# Schizosaccharomyces pombe Eukaryotic translation initiation factor 4E-1 (tif451)

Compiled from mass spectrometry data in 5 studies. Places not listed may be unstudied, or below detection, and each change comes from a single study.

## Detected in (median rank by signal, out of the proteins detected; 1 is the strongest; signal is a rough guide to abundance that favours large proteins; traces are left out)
  cultured cells | #490 of 1800 (4 studies, 420 to 1000)

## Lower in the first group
  phosphate-free medium for 4 h vs before starvation [Schizosaccharomyces pombe whole-cell lysates]: 1.5x
  phosphate-free medium for 8 h vs before starvation [Schizosaccharomyces pombe whole-cell lysates]: 1.7x
  phosphate-free medium for 12 h vs before starvation [Schizosaccharomyces pombe whole-cell lysates]: 1.9x
  phosphate-free medium for 24 h vs before starvation [Schizosaccharomyces pombe whole-cell lysates]: 2.5x